## CHLRE_15g639650v5 – RAP domain-containing protein in Chlamydomonas reinhardtii

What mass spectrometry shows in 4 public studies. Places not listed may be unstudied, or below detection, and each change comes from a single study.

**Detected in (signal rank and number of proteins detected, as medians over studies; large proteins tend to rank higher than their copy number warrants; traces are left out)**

- cultured cells [rank 3100 of 9200 (2 studies, 2700 to 3400)]

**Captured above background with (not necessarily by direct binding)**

- HA-tagged uS3 pull-down (chloramphenicol) vs wild-type untagged control pull-down, in anti-HA pull-downs from Chlamydomonas reinhardtii cells: quantified only in uS3 chloramphenicol (n=3)
- uL5c-HA pull-down vs untagged control, both at 25 °C, in anti-HA pull-downs of plastid ribosomes (uL5c-HA) from Chlamydomonas reinhardtii CC-1690 cells vs anti-HA pull-downs from Chlamydomonas reinhardtii CC-1690 cells without HA-tagged protein: quantified only in L5-HA 25C (n=3)
- uL5c-HA pull-down vs untagged control, both after 15 min at 40 °C, in anti-HA pull-downs of plastid ribosomes (uL5c-HA) from Chlamydomonas reinhardtii CC-1690 cells vs anti-HA pull-downs from Chlamydomonas reinhardtii CC-1690 cells without HA-tagged protein: quantified only in L5-HA 15 min heat (n=3)
- uL5c-HA pull-down vs untagged control, both after 180 min at 40 °C, in anti-HA pull-downs of plastid ribosomes (uL5c-HA) from Chlamydomonas reinhardtii CC-1690 cells vs anti-HA pull-downs from Chlamydomonas reinhardtii CC-1690 cells without HA-tagged protein: quantified only in L5-HA 180 min heat (n=3)